## Saccharomyces cerevisiae Ino eighty subunit 3 (IES3)

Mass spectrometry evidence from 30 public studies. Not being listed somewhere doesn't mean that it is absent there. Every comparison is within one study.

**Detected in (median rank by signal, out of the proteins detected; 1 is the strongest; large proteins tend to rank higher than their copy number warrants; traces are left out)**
colonies — no. 1600 of 2500 (1 study)
cultured cells — no. 2100 of 4000 (22 studies, middle half 1700 to 2600)

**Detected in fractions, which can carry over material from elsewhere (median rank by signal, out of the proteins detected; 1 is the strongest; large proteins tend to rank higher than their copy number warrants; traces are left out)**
cultured cells, nucleus — no. 750 of 3300 (1 study)
cultured cells, chromatin — no. 1000 of 4300 (2 studies, 930 to 1100)

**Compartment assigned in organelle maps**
nucleus — yeast cells

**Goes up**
Saccharomyces cerevisiae cultures (total lysate) | 42 °C for 30 min vs 25 °C | 30x (n=3)
haploid Saccharomyces cerevisiae cells grown in SCD medium | prior heat shock vs no heat shock, 1 h glucose starvation | 2.6x (n=4)

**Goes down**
chromatin fraction of alpha-factor G1-arrested Saccharomyces cerevisiae cells | Zeocin vs untreated, in wild-type cells | 2.3x (n=3)

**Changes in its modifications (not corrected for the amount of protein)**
T28 phosphorylation (Q12345): Saccharomyces cerevisiae wild-type cells grown in synthetic dextrose complete medium | nitrogen starvation vs exponential growth, wild type | 1.5x higher (n=6)